Proteins co-purifying with a 177 bp repeat-binding TALE in bloodstream-form Trypanosoma brucei

The 177 bp repeats form large arrays on the intermediate-sized and mini-chromosomes of Trypanosoma brucei. A synthetic YFP-tagged TALE protein designed to bind these repeats was expressed with a nuclear localisation signal in bloodstream-form Lister 427 cells. It was affinity-purified from soluble lysates with anti-GFP beads and compared with pull-downs from cells lacking any YFP-tagged protein. Trypanosome kinetochores have a divergent CENP-A and lack most conventional kinetochore proteins, relying instead on kinetoplastid-specific KKT proteins.

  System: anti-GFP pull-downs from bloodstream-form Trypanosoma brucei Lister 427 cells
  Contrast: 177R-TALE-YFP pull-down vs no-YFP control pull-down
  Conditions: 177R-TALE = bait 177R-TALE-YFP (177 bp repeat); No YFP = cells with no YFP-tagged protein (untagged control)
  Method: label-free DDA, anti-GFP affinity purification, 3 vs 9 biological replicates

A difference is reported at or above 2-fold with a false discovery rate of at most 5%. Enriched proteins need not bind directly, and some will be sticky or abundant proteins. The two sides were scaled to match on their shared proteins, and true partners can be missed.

Of 673 proteins compared, 9 were enriched.

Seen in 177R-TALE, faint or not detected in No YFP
{"symbol": "Tb10.70.0500", "description": "Kinetoplastid kinetochore protein 1", "replicates_detected": "3/3"}
{"symbol": "Tb11.03.0080", "description": "Uncharacterized protein", "replicates_detected": "3/3"}
{"symbol": "Tb927.8.1150", "description": "RAB6-interacting golgin", "replicates_detected": "3/3"}
{"symbol": "Tb11.01.0330", "description": "Protein kinase, putative", "replicates_detected": "3/3"}
{"symbol": "Tb927.8.1680", "description": "Kinetoplastid kinetochore protein 12", "replicates_detected": "3/3"}
{"symbol": "Tb927.6.1210", "description": "Kinetoplastid kinetochore protein 6", "replicates_detected": "3/3"}
{"symbol": "Tb09.160.0340", "description": "BRCT domain-containing protein", "replicates_detected": "3/3"}
{"symbol": "Tb927.6.4820", "description": "Uncharacterized protein", "replicates_detected": "3/3"}
{"symbol": "Tb10.70.3050", "description": "Uncharacterized protein", "replicates_detected": "3/3"}

KKT1, KKT6 and KKT12 are found only with the bait. Several uncharacterised proteins, a putative protein kinase and a BRCT-domain protein are found only with the bait as well. Histones are also elevated, consistent with chromatin capture. The control cells express no TALE, so proteins that bind any chromatin-associated TALE are not subtracted.